Compounds identified in a freeze-dried aqueous decoction of Pueraria montana var. lobata (kudzu) root

Kudzu root is a traditional herbal medicine whose water decoction is rich in isoflavones, notably the C-glycoside puerarin and the O-glycoside daidzin, and is otherwise made up largely of sugars. The freeze-dried decoction was profiled by liquid chromatography with tandem mass spectrometry in positive ion mode. It served as the starting material for experiments testing how its constituents cross pig jejunum mounted in Ussing chambers. Compounds were named by matching fragment spectra to reference libraries.

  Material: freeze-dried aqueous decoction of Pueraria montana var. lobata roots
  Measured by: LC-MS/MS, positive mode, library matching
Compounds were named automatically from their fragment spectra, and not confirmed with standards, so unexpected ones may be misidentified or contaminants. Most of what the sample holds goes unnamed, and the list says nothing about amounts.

  Citric acid
  Hypaphorine
  Neobavaisoflavone
  Pantothenic acid
  pyroGlu-Pro

The library matches are mostly small primary metabolites: an organic acid, a vitamin and a pyroglutamyl dipeptide, alongside the indole alkaloid hypaphorine, which is known from legumes. The one isoflavone among these names is the prenylated neobavaisoflavone. The main glycosylated isoflavones of the root, such as puerarin and daidzin, are not among them, so the list is far from a full inventory. Single-run spectral matches like these are tentative, and isomeric compounds can be confused.